== Proteins of human cerebellum tissue from autopsies [1-266 of 3732] ==

Cerebellar tissue was collected at rapid autopsy from patients who died with COVID-19 and from control autopsies, and analysed by label-free proteomics. The cerebellum coordinates movement and contains a very dense layer of small granule neurons, as well as Purkinje cells, astrocytes and myelinated white matter.

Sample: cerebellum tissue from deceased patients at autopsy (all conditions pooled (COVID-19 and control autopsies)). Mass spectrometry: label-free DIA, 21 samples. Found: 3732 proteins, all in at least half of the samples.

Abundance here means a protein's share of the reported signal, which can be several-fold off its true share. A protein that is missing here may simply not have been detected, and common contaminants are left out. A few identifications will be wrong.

1. H1-4/H1-2 – Histone H1.4 [P10412] — 32000 ppm
2. GFAP – Glial fibrillary acidic protein [P14136] — 27000 ppm
3. H4C1 – Histone H4 [P62805] — 23000 ppm
4. H2AC21 – Histone H2A type 2-B [Q8IUE6] — 23000 ppm
5. GAPDH – Glyceraldehyde-3-phosphate dehydrogenase [P04406] — 19000 ppm
6. ACTB/ACTG1 – Actin, cytoplasmic 1 [P60709] — 19000 ppm
7. PLP1 – Myelin proteolipid protein [P60201] — 18000 ppm
8. SLC25A5/SLC25A4/SLC25A6 – ADP/ATP translocase 2 [P05141] — 16000 ppm
9. TUBA4A – Tubulin alpha-4A chain [P68366] — 15000 ppm
10. DPYSL2 – Dihydropyrimidinase-related protein 2 [Q16555] — 12000 ppm
11. H1-0 – Histone H1.0 [P07305] — 11000 ppm
12. HBA1 – Hemoglobin subunit alpha [P69905] — 10000 ppm
13. ATP5F1B – ATP synthase F(1) complex subunit beta, mitochondrial [P06576] — 10000 ppm
14. PEBP1 – Phosphatidylethanolamine-binding protein 1 [P30086] — 9600 ppm
15. TUBB4A/TUBB/TUBB4B/… – Tubulin beta-4A chain [P04350] — 9200 ppm
16. HBB – Hemoglobin subunit beta [P68871] — 8800 ppm
17. ENO1 – Alpha-enolase [P06733] — 7500 ppm
18. PKM – Pyruvate kinase PKM [P14618] — 7400 ppm
19. GNAO1 – Guanine nucleotide-binding protein G(o) subunit alpha [P09471] — 7000 ppm
20. ALDOC – Fructose-bisphosphate aldolase C [P09972] — 6600 ppm
21. LDHB – L-lactate dehydrogenase B chain [P07195] — 6000 ppm
22. YWHAE – 14-3-3 protein epsilon [P62258] — 5700 ppm
23. ALB – Albumin [P02768] — 5300 ppm
24. CNP – 2',3'-cyclic-nucleotide 3'-phosphodiesterase [P09543] — 5300 ppm
25. PRDX2 – Peroxiredoxin-2 [P32119] — 5200 ppm
26. ATP5F1A – ATP synthase F(1) complex subunit alpha, mitochondrial [P25705] — 5000 ppm
27. STXBP1 – Syntaxin-binding protein 1 [P61764] — 5000 ppm
28. YWHAZ – 14-3-3 protein zeta/delta [P63104] — 4700 ppm
29. MDH1 – Malate dehydrogenase, cytoplasmic [P40925] — 4200 ppm
30. HBD/HBB – Hemoglobin subunit delta [P02042] — 4100 ppm
31. TUBAL3/TUBA4A/TUBA8 – Tubulin alpha chain-like 3 [A6NHL2] — 4000 ppm
32. HSPA8 – Heat shock cognate 71 kDa protein [P11142] — 4000 ppm
33. NEFL – Neurofilament light polypeptide [P07196] — 4000 ppm
34. TPI1 – Triosephosphate isomerase [P60174] — 3800 ppm
35. YWHAG – 14-3-3 protein gamma [P61981] — 3600 ppm
36. SLC25A3 – Solute carrier family 25 member 3 [Q00325] — 3600 ppm
37. MBP – Myelin basic protein [P02686] — 3600 ppm
38. VCAN – Versican core protein [P13611] — 3500 ppm
39. ATP1A3 – Sodium/potassium-transporting ATPase subunit alpha-3 [P13637] — 3300 ppm
40. H2BC12L/H2BC5 – Histone H2B type F-S [P57053] — 3300 ppm
41. FABP7 – Fatty acid-binding protein, brain [O15540] — 3300 ppm
42. CLDN11 – Claudin-11 [O75508] — 3200 ppm
43. CKMT1A – Creatine kinase U-type, mitochondrial [P12532] — 3200 ppm
44. GOT2 – Aspartate aminotransferase, mitochondrial [P00505] — 3100 ppm
45. ATP1A2 – Sodium/potassium-transporting ATPase subunit alpha-2 [P50993] — 2900 ppm
46. GPM6A – Neuronal membrane glycoprotein M6-a [P51674] — 2900 ppm
47. GPI – Glucose-6-phosphate isomerase [P06744] — 2800 ppm
48. SYP – Synaptophysin [P08247] — 2800 ppm
49. CNTN1 – Contactin-1 [Q12860] — 2800 ppm
50. ATP6V1A – V-type proton ATPase catalytic subunit A [P38606] — 2700 ppm
51. ENO2 – Gamma-enolase [P09104] — 2700 ppm
52. VDAC2 – Non-selective voltage-gated ion channel VDAC2 [P45880] — 2600 ppm
53. ATP1A1 – Sodium/potassium-transporting ATPase subunit alpha-1 [P05023] — 2600 ppm
54. SYT1 – Synaptotagmin-1 [P21579] — 2500 ppm
55. CKB – Creatine kinase B-type [P12277] — 2500 ppm
56. CFL1 – Cofilin-1 [P23528] — 2500 ppm
57. ATP1B1 – Sodium/potassium-transporting ATPase subunit beta-1 [P05026] — 2500 ppm
58. ALDOA – Fructose-bisphosphate aldolase A [P04075] — 2500 ppm
59. NEFM – Neurofilament medium polypeptide [P07197] — 2500 ppm
60. NCAM1 – Neural cell adhesion molecule 1 [P13591] — 2400 ppm
61. STX1B – Syntaxin-1B [P61266] — 2400 ppm
62. GNB1 – Guanine nucleotide-binding protein G(I)/G(S)/G(T) subunit beta-1 [P62873] — 2300 ppm
63. TALDO1 – Transaldolase [P37837] — 2300 ppm
64. EEF1A2 – Elongation factor 1-alpha 2 [Q05639] — 2300 ppm
65. HK1 – Hexokinase-1 [P19367] — 2300 ppm
66. SEPTIN7 – Septin-7 [Q16181] — 2200 ppm
67. RAC3/RAC1 – Ras-related C3 botulinum toxin substrate 3 [P60763] — 2200 ppm
68. LDHA – L-lactate dehydrogenase A chain [P00338] — 2200 ppm
69. RAB3A – Ras-related protein Rab-3A [P20336] — 2200 ppm
70. HSPA1A/HSPA1B – Heat shock 70 kDa protein 1A [P0DMV8] — 2200 ppm
71. SV2B – Synaptic vesicle glycoprotein 2B [Q7L1I2] — 2200 ppm
72. IGSF8 – Immunoglobulin superfamily member 8 [Q969P0] — 2100 ppm
73. ATP1B2 – Sodium/potassium-transporting ATPase subunit beta-2 [P14415] — 2100 ppm
74. TKT – Transketolase [P29401] — 2100 ppm
75. ARF3/ARF1 – ADP-ribosylation factor 3 [P61204] — 2100 ppm
76. HNRNPC – Heterogeneous nuclear ribonucleoproteins C1/C2 [P07910] — 2100 ppm
77. HSPD1 – 60 kDa heat shock protein, mitochondrial [P10809] — 2000 ppm
78. IGHG1 – Immunoglobulin heavy constant gamma 1 [P01857] — 2000 ppm
79. UQCRFS1 – Cytochrome b-c1 complex subunit Rieske, mitochondrial [P47985] — 2000 ppm
80. INA – Alpha-internexin [Q16352] — 1900 ppm
81. UBA52 – Ubiquitin-ribosomal protein eL40 fusion protein [P62987] — 1900 ppm
82. PGK1 – Phosphoglycerate kinase 1 [P00558] — 1900 ppm
83. MARCKS – Myristoylated alanine-rich C-kinase substrate [P29966] — 1900 ppm
84. PRDX1 – Peroxiredoxin-1 [Q06830] — 1900 ppm
85. HSP90AA1 – Heat shock protein HSP 90-alpha [P07900] — 1900 ppm
86. UCHL1 – Ubiquitin carboxyl-terminal hydrolase isozyme L1 [P09936] — 1900 ppm
87. HMGB1 – High mobility group protein B1 [P09429] — 1800 ppm
88. CD47 – Leukocyte surface antigen CD47 [Q08722] — 1800 ppm
89. TUFM – Elongation factor Tu, mitochondrial [P49411] — 1700 ppm
90. RAN – GTP-binding nuclear protein Ran [P62826] — 1700 ppm
91. HSP90AB1 – Heat shock protein HSP 90-beta [P08238] — 1700 ppm
92. CS – Citrate synthase, mitochondrial [O75390] — 1700 ppm
93. PYGL/PYGB/PYGM – Glycogen phosphorylase, liver form [P06737] — 1700 ppm
94. PPIA – Peptidyl-prolyl cis-trans isomerase A [P62937] — 1700 ppm
95. LANCL1 – Glutathione S-transferase LANCL1 [O43813] — 1600 ppm
96. RAP1A – Ras-related protein Rap-1A [P62834] — 1600 ppm
97. NUCKS1 – Nuclear ubiquitous casein and cyclin-dependent kinase substrate 1 [Q9H1E3] — 1600 ppm
98. NME1/NME2 – Nucleoside diphosphate kinase A [P15531] — 1600 ppm
99. BASP1 – Brain acid soluble protein 1 [P80723] — 1600 ppm
100. SPTBN1 – Spectrin beta chain, non-erythrocytic 1 [Q01082] — 1600 ppm
101. PARK7 – Parkinson disease protein 7 [Q99497] — 1600 ppm
102. SPTAN1 – Spectrin alpha chain, non-erythrocytic 1 [Q13813] — 1600 ppm
103. COX4I1 – Cytochrome c oxidase subunit 4 isoform 1, mitochondrial [P13073] — 1600 ppm
104. CBR3 – Carbonyl reductase [NADPH] 3 [O75828] — 1600 ppm
105. PTPRZ1 – Receptor-type tyrosine-protein phosphatase zeta [P23471] — 1500 ppm
106. PGAM2/PGAM1 – Phosphoglycerate mutase 2 [P15259] — 1500 ppm
107. GDI1 – Rab GDP dissociation inhibitor alpha [P31150] — 1500 ppm
108. CD59 – CD59 glycoprotein [P13987] — 1500 ppm
109. SYT2 – Synaptotagmin-2 [Q8N9I0] — 1500 ppm
110. SYN1 – Synapsin-1 [P17600] — 1500 ppm
111. ALDH1A1 – Aldehyde dehydrogenase 1A1 [P00352] — 1500 ppm
112. ATP5F1C – ATP synthase F(1) complex subunit gamma, mitochondrial [P36542] — 1500 ppm
113. YWHAB – 14-3-3 protein beta/alpha [P31946] — 1500 ppm
114. AP2M1 – AP-2 complex subunit mu [Q96CW1] — 1400 ppm
115. CKM/CKB – Creatine kinase M-type [P06732] — 1400 ppm
116. YWHAQ – 14-3-3 protein theta [P27348] — 1400 ppm
117. EEF1A1/EEF1A1P5 – Elongation factor 1-alpha 1 [P68104] — 1400 ppm
118. PRDX5 – Peroxiredoxin-5, mitochondrial [P30044] — 1400 ppm
119. GOT1 – Aspartate aminotransferase, cytoplasmic [P17174] — 1400 ppm
120. CRYM – Ketimine reductase mu-crystallin [Q14894] — 1400 ppm
121. SLC25A4/SLC25A6 – ADP/ATP translocase 1 [P12235] — 1400 ppm
122. SIRPA – Tyrosine-protein phosphatase non-receptor type substrate 1 [P78324] — 1400 ppm
123. PRDX3 – Thioredoxin-dependent peroxide reductase, mitochondrial [P30048] — 1300 ppm
124. CLTC – Clathrin heavy chain 1 [Q00610] — 1300 ppm
125. COTL1 – Coactosin-like protein [Q14019] — 1300 ppm
126. QDPR – Dihydropteridine reductase [P09417] — 1300 ppm
127. NAPB – Beta-soluble NSF attachment protein [Q9H115] — 1300 ppm
128. ACO2 – Aconitate hydratase, mitochondrial [Q99798] — 1300 ppm
129. HAPLN2 – Hyaluronan and proteoglycan link protein 2 [Q9GZV7] — 1300 ppm
130. RHOC/RHOA – Rho-related GTP-binding protein RhoC [P08134] — 1300 ppm
131. CADM3 – Cell adhesion molecule 3 [Q8N126] — 1300 ppm
132. ATP2A2 – Sarcoplasmic/endoplasmic reticulum calcium ATPase 2 [P16615] — 1300 ppm
133. TRAP1 – Heat shock protein 75 kDa, mitochondrial [Q12931] — 1300 ppm
134. RTN3 – Reticulon-3 [O95197] — 1200 ppm
135. NSF – Vesicle-fusing ATPase [P46459] — 1200 ppm
136. ATP6V1B2 – V-type proton ATPase subunit B, brain isoform [P21281] — 1200 ppm
137. AKR1B1 – Aldo-keto reductase family 1 member B1 [P15121] — 1200 ppm
138. HNRNPU – Heterogeneous nuclear ribonucleoprotein U [Q00839] — 1200 ppm
139. PFKM – ATP-dependent 6-phosphofructokinase, muscle type [P08237] — 1200 ppm
140. PGAM1 – Phosphoglycerate mutase 1 [P18669] — 1200 ppm
141. PYGB – Glycogen phosphorylase, brain form [P11216] — 1200 ppm
142. TNR – Tenascin-R [Q92752] — 1200 ppm
143. PHYHIP – Phytanoyl-CoA hydroxylase-interacting protein [Q92561] — 1200 ppm
144. MAP1B – Microtubule-associated protein 1B [P46821] — 1200 ppm
145. PRDX6 – Peroxiredoxin-6 [P30041] — 1200 ppm
146. SH3GL1/SH3GL2 – Endophilin-A2 [Q99961] — 1100 ppm
147. MDH2 – Malate dehydrogenase, mitochondrial [P40926] — 1100 ppm
148. CRMP1 – Dihydropyrimidinase-related protein 1 [Q14194] — 1100 ppm
149. UQCRC1 – Cytochrome b-c1 complex subunit 1, mitochondrial [P31930] — 1100 ppm
150. NDRG2 – Protein NDRG2 [Q9UN36] — 1100 ppm
151. RTN1 – Reticulon-1 [Q16799] — 1100 ppm
152. H1-5 – Histone H1.5 [P16401] — 1100 ppm
153. CBR1 – Carbonyl reductase [NADPH] 1 [P16152] — 1100 ppm
154. GAP43 – Neuromodulin [P17677] — 1100 ppm
155. SCRN1 – Secernin-1 [Q12765] — 1100 ppm
156. CEND1 – Cell cycle exit and neuronal differentiation protein 1 [Q8N111] — 1100 ppm
157. SUCLA2 – Succinate--CoA ligase [ADP-forming] subunit beta, mitochondrial [Q9P2R7] — 1000 ppm
158. BSG – Basigin [P35613] — 1000 ppm
159. SLC1A6 – Excitatory amino acid transporter 4 [P48664] — 1000 ppm
160. ABAT – 4-aminobutyrate aminotransferase, mitochondrial [P80404] — 1000 ppm
161. LMNB2 – Lamin-B2 [Q03252] — 1000 ppm
162. YWHAH – 14-3-3 protein eta [Q04917] — 1000 ppm
163. PTMS – Parathymosin [P20962] — 1000 ppm
164. NEFH – Neurofilament heavy polypeptide [P12036] — 1000 ppm
165. LSAMP – Limbic system-associated membrane protein [Q13449] — 1000 ppm
166. AP2S1 – AP-2 complex subunit sigma [P53680] — 990 ppm
167. PPP3CA – Protein phosphatase 3 catalytic subunit alpha [Q08209] — 990 ppm
168. S100A6 – Protein S100-A6 [P06703] — 970 ppm
169. HSPA5 – Endoplasmic reticulum chaperone BiP [P11021] — 970 ppm
170. MACROH2A1 – Core histone macro-H2A.1 [O75367] — 960 ppm
171. TPM4 – Tropomyosin alpha-4 chain [P67936] — 960 ppm
172. IGHG2 – Immunoglobulin heavy constant gamma 2 [P01859] — 960 ppm
173. RAB14 – Ras-related protein Rab-14 [P61106] — 960 ppm
174. COL1A1 – Collagen alpha-1(I) chain [P02452] — 960 ppm
175. SERPINA1 – Alpha-1-antitrypsin [P01009] — 950 ppm
176. DYNC1H1 – Cytoplasmic dynein 1 heavy chain 1 [Q14204] — 950 ppm
177. MAPK1 – Mitogen-activated protein kinase 1 [P28482] — 950 ppm
178. GSN – Gelsolin [P06396] — 950 ppm
179. RAB11B – Ras-related protein Rab-11B [Q15907] — 950 ppm
180. SV2A – Synaptic vesicle glycoprotein 2A [Q7L0J3] — 940 ppm
181. VDAC1 – Non-selective voltage-gated ion channel VDAC1 [P21796] — 930 ppm
182. NPTN – Neuroplastin [Q9Y639] — 930 ppm
183. SYNGR1 – Synaptogyrin-1 [O43759] — 930 ppm
184. IGHA1 – Immunoglobulin heavy constant alpha 1 [P01876] — 930 ppm
185. CADM4 – Cell adhesion molecule 4 [Q8NFZ8] — 920 ppm
186. DLD – Dihydrolipoyl dehydrogenase, mitochondrial [P09622] — 920 ppm
187. HNRNPA2B1 – Heterogeneous nuclear ribonucleoproteins A2/B1 [P22626] — 910 ppm
188. MAPT – Microtubule-associated protein tau [P10636] — 900 ppm
189. CA1 – Carbonic anhydrase 1 [P00915] — 890 ppm
190. SYNPR – Synaptoporin [Q8TBG9] — 890 ppm
191. VAT1L – Synaptic vesicle membrane protein VAT-1 homolog-like [Q9HCJ6] — 890 ppm
192. CCT4 – T-complex protein 1 subunit delta [P50991] — 880 ppm
193. MT-CO2 – Cytochrome c oxidase subunit 2 [P00403] — 880 ppm
194. NCL – Nucleolin [P19338] — 880 ppm
195. HMGN3 – High mobility group nucleosome-binding domain-containing protein 3 [Q15651] — 870 ppm
196. SNCG – Gamma-synuclein [O76070] — 870 ppm
197. HP1BP3 – Heterochromatin protein 1-binding protein 3 [Q5SSJ5] — 870 ppm
198. SUCLG1 – Succinate--CoA ligase [ADP/GDP-forming] subunit alpha, mitochondrial [P53597] — 850 ppm
199. EPB41L3 – Band 4.1-like protein 3 [Q9Y2J2] — 850 ppm
200. ATP5PO – ATP synthase peripheral stalk subunit OSCP, mitochondrial [P48047] — 840 ppm
201. TMEM163 – Transmembrane protein 163 [Q8TC26] — 840 ppm
202. PSD3 – PH and SEC7 domain-containing protein 3 [Q9NYI0] — 840 ppm
203. ATP2B2 – Plasma membrane calcium-transporting ATPase 2 [Q01814] — 840 ppm
204. NFASC – Neurofascin [O94856] — 840 ppm
205. SSBP1 – Single-stranded DNA-binding protein, mitochondrial [Q04837] — 840 ppm
206. MAP1LC3A – Microtubule-associated protein 1 light chain 3 alpha [Q9H492] — 830 ppm
207. ATP5PB – ATP synthase peripheral stalk subunit b, mitochondrial [P24539] — 820 ppm
208. UQCRC2 – Cytochrome b-c1 complex subunit 2, mitochondrial [P22695] — 820 ppm
209. SYNGR3 – Synaptogyrin-3 [O43761] — 820 ppm
210. CAMK2D – Calcium/calmodulin-dependent protein kinase type II subunit delta [Q13557] — 820 ppm
211. SEPTIN5 – Septin-5 [Q99719] — 810 ppm
212. PMP2 – Myelin P2 protein [P02689] — 810 ppm
213. ALDH6A1 – Methylmalonate-semialdehyde/malonate-semialdehyde dehydrogenase [acylating], mitochondrial [Q02252] — 810 ppm
214. CADM2 – Cell adhesion molecule 2 [Q8N3J6] — 800 ppm
215. TUBA1A – Tubulin alpha-1A chain [Q71U36] — 800 ppm
216. TUBB – Tubulin beta chain [P07437] — 800 ppm
217. SRSF3 – Serine/arginine-rich splicing factor 3 [P84103] — 790 ppm
218. ALDH2 – Aldehyde dehydrogenase, mitochondrial [P05091] — 790 ppm
219. GLUD1 – Glutamate dehydrogenase 1, mitochondrial [P00367] — 790 ppm
220. ANXA6 – Annexin A6 [P08133] — 790 ppm
221. SERPINA3 – Alpha-1-antichymotrypsin [P01011] — 780 ppm
222. SLC12A5 – Solute carrier family 12 member 5 [Q9H2X9] — 760 ppm
223. PRRT2 – Proline-rich transmembrane protein 2 [Q7Z6L0] — 750 ppm
224. H2AZ1/H2AZ2 – Histone H2A.Z [P0C0S5] — 750 ppm
225. MOG – Myelin-oligodendrocyte glycoprotein [Q16653] — 750 ppm
226. OTUB1 – Ubiquitin thioesterase OTUB1 [Q96FW1] — 750 ppm
227. TPPP – Tubulin polymerization-promoting protein [O94811] — 740 ppm
228. PURA – Transcriptional activator protein Pur-alpha [Q00577] — 740 ppm
229. GLUL – Glutamine synthetase [P15104] — 740 ppm
230. SYN2 – Synapsin-2 [Q92777] — 730 ppm
231. SLC4A4 – Electrogenic sodium bicarbonate cotransporter 1 [Q9Y6R1] — 730 ppm
232. ATP6V0A1 – V-type proton ATPase 116 kDa subunit a 1 [Q93050] — 730 ppm
233. SLC1A3 – Excitatory amino acid transporter 1 [P43003] — 730 ppm
234. NDUFA4 – Cytochrome c oxidase subunit NDUFA4 [O00483] — 730 ppm
235. SEPTIN3 – Neuronal-specific septin-3 [Q9UH03] — 720 ppm
236. AHCYL1/AHCYL2 – S-adenosylhomocysteine hydrolase-like protein 1 [O43865] — 720 ppm
237. GNAI1 – Guanine nucleotide-binding protein G(i) subunit alpha-1 [P63096] — 720 ppm
238. CD9 – CD9 antigen [P21926] — 720 ppm
239. POTEF/ACTB/ACTG1/… – POTE ankyrin domain family member F [A5A3E0] — 720 ppm
240. PGD – 6-phosphogluconate dehydrogenase, decarboxylating [P52209] — 710 ppm
241. ANXA5 – Annexin A5 [P08758] — 710 ppm
242. CCT8 – T-complex protein 1 subunit theta [P50990] — 710 ppm
243. AP2B1 – AP-2 complex subunit beta [P63010] — 710 ppm
244. SNAP25 – Synaptosomal-associated protein 25 [P60880] — 710 ppm
245. ACOT7 – Cytosolic acyl coenzyme A thioester hydrolase [O00154] — 700 ppm
246. HEPACAM – Hepatic and glial cell adhesion molecule [Q14CZ8] — 700 ppm
247. TUBA8 – Tubulin alpha-8 chain [Q9NY65] — 690 ppm
248. RTN4 – Reticulon-4 [Q9NQC3] — 690 ppm
249. HSPA9 – Stress-70 protein, mitochondrial [P38646] — 690 ppm
250. RPL7A – Large ribosomal subunit protein eL8 [P62424] — 680 ppm
251. ATP5MF – ATP synthase F(0) complex subunit f, mitochondrial [P56134] — 680 ppm
252. CTSD – Cathepsin D [P07339] — 680 ppm
253. VDAC3 – Non-selective voltage-gated ion channel VDAC3 [Q9Y277] — 680 ppm
254. ATP6AP1 – V-type proton ATPase subunit S1 [Q15904] — 670 ppm
255. HADHB – Trifunctional enzyme subunit beta, mitochondrial [P55084] — 670 ppm
256. PPP2R1A – Serine/threonine-protein phosphatase 2A 65 kDa regulatory subunit A alpha isoform [P30153] — 670 ppm
257. COL1A2 – Collagen alpha-2(I) chain [P08123] — 670 ppm
258. HP – Haptoglobin [P00738] — 670 ppm
259. ANP32A – Acidic leucine-rich nuclear phosphoprotein 32 family member A [P39687] — 670 ppm
260. H1-10 – Histone H1.10 [Q92522] — 660 ppm
261. GNA14/GNA11/GNAQ – Guanine nucleotide-binding protein subunit alpha-14 [O95837] — 660 ppm
262. FASN – Fatty acid synthase [P49327] — 660 ppm
263. ADH5 – Alcohol dehydrogenase class-3 [P11766] — 660 ppm
264. PACSIN1 – Protein kinase C and casein kinase substrate in neurons protein 1 [Q9BY11] — 660 ppm
265. EPB41L1 – Band 4.1-like protein 1 [Q9H4G0] — 660 ppm
266. IDH3B – Isocitrate dehydrogenase [NAD] subunit beta, mitochondrial [O43837] — 660 ppm

Histones H1, H2A and H4 rank near the top, consistent with the tightly packed nuclei of the cerebellar granule layer. Astrocyte (GFAP, FABP7), myelin (PLP1, CNP, MBP, CLDN11) and synaptic proteins (STXBP1, SYP, ATP1A3) are all represented. Hemoglobin and albumin reflect blood retained in unperfused autopsy tissue.